Title: Organic acids and polar metabolites in plasma of wild-type mice at 16 to 20 weeks (reversed-phase, negative mode)

The p.S59L mutation in the mitochondrial protein CHCHD10 is linked to myopathy, cardiomyopathy and ALS-spectrum disease. Plasma came from wild-type littermates of Chchd10 S59L knock-in mice at a pre-symptomatic age, collected by cardiac puncture into EDTA tubes. It was profiled by a targeted reversed-phase LC-MS panel in negative ion mode, which favours acidic metabolites.

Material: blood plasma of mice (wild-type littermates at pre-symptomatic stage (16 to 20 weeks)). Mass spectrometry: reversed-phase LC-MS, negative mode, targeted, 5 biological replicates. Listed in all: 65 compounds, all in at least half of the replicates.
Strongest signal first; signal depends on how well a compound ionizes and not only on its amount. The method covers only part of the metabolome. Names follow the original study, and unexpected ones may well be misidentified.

rank,compound
1,Citric acid
2,Glucose
3,Succinic acid
4,Aspartic acid
5,Indoxyl sulfate
6,Taurine
7,Gluconic acid
8,Pyroglutamic acid
9,3-Hydroxybutyric acid
10,Hippuric acid
11,3-Hydroxyphenylacetic acid
12,Uridine
13,Tryptophan
14,Malic acid
15,4-Methyl-2-oxopentanoic acid
16,Phenylalanine
17,Pantothenic acid
18,Glucuronic acid
19,Cysteinesulfinic acid
20,Homoserine
21,AMP
22,Linoleic acid
23,4-Acetamidobutanoic acid
24,3-Hydroxybenzoic acid
25,Xanthine
26,Allantoin
27,IMP
28,Glutamic acid
29,Tyrosine
30,Palmitic acid
31,2-Oxoglutaric acid
32,Stearic acid
33,trans-Aconitic acid
34,Citramalic acid
35,Glucose 6-phosphate
36,Ribose 5-phosphate
37,N-Acetylphenylalanine
38,Serine
39,Glyceric acid
40,Citrulline
41,Fumaric acid
42,Creatine
43,N-Acetyltryptophan
44,GMP
45,Histidine
46,N-Acetylaspartic acid
47,Cholic acid
48,UMP
49,N-Acetylglycine
50,Deoxycholic acid
51,N-Acetylglutamic acid
52,Thymidine
53,N-Acetylmethionine
54,2-Aminoadipic acid
55,2-Hydroxy-4-(methylthio)butyric acid
56,Asparagine
57,3-(2-Hydroxyphenyl)propanoic acid
58,N-Acetylneuraminic acid
59,Malonic acid
60,"Cytidine 2',3'-cyclic monophosphate"
61,Arabitol
62,Orotic acid
63,Creatinine
64,3-Ureidopropionic acid
65,Lactic acid

Citric acid, glucose, succinic acid and aspartic acid lead the list, alongside gut microbial products such as indoxyl sulfate and hippuric acid. Lactic acid ranks last with no value, even though it is normally one of the most abundant plasma metabolites, which most likely reflects poor response in this assay rather than biology. Fatty acids and bile acids appear at low signal.